# MAGO2 Protein mago nashi homolog 2, Oryza sativa [P49030]

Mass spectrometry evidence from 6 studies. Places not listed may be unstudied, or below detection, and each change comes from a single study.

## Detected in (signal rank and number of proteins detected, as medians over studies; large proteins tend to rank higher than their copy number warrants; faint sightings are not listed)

leaf — no. 990 of 6800 (6 studies, 520 to 4800)
seed — no. 980 of 6000 (1 study)
leaf (Oryza sativa with Magnaporthe oryzae) — no. 700 of 2300 (1 study)